# High affinity cGMP-specific 3',5'-cyclic phosphodiesterase 9A (Pde9a), Rattus norvegicus

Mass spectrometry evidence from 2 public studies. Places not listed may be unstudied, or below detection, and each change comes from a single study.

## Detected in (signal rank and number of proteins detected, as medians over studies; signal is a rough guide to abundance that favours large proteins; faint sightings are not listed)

- INS-1E cells — #6600 of 10000 (1 study)

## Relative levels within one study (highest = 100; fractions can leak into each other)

- fractions of INS-1E cells: nucleus 100, membranes 29, whole 19

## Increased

- bile acid diet (1% w/w, 10 days) vs control diet [colonic epithelial cells isolated from male Wistar Munich rats]: 1.8x (n=5)

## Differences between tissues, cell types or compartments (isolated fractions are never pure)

- nucleus vs total lysate [Rattus norvegicus INS-1E cells]: 5x higher (n=3)